Pseudomonas putida rlmJ (Ribosomal RNA large subunit methyltransferase J)

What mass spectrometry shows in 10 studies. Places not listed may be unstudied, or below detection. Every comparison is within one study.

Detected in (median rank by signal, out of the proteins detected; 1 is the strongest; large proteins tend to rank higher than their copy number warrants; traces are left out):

* cultured cells | rank 1200 of 2000 (10 studies, middle half 1100 to 1400)

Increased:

* p-coumarate added to D-alanine and L-malate vs D-alanine and L-malate alone, in engineered Pseudomonas putida KT2440 strain grown in M9 minimal medium: 2.1× (n=3)
* isoprenol vs no isoprenol, in Pseudomonas putida KT2440 strain HGL0638 cultured in M9 glucose medium: 2.2× (n=3)

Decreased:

* CRISPRi PP_0812+PP_0813 vs control strain, in Pseudomonas putida KT2440 CRISPRi strains engineered for isoprenol production: 2.2× (n=3)